## Drosophila melanogaster CG17202 – c-Myc-binding protein homolog

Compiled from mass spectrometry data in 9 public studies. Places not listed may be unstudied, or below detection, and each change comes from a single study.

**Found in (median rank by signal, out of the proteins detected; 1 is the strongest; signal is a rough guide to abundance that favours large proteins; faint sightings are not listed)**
* prepupa — rank 1300 of 6900 (1 study)
* preblastoderm embryo extract — rank 830 of 2500 (1 study)
* testis — rank 1400 of 5700 (1 study)
* male accessory gland — rank 730 of 1500 (1 study)
* larva — rank 2000 of 5100 (2 studies, 1700 to 2300)
* whole body — rank 1800 of 3100 (1 study)
* S2R+ cells — rank 2100 of 4200 (1 study)

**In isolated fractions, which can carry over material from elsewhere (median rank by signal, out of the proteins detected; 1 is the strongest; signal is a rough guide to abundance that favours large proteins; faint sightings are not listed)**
* L2-4 cells, cytoplasm — rank 680 of 3300 (1 study)
* L2-4 cells, membranes — rank 840 of 3900 (1 study)

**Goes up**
* Fl(2)d knockdown vs lacZ control knockdown, in Drosophila S2R+ cells: 1.8-fold (n=4)

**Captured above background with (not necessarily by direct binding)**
* Hrp48-GFP pull-down vs GFP alone, in anti-GFP pull-downs from ovaries of transgenic Drosophila melanogaster flies: quantified only in Hrp48 (n=3)
* Vasa-GFP pull-down vs GFP alone, in anti-GFP pull-downs from ovaries of transgenic Drosophila melanogaster flies: quantified only in Vasa (n=3)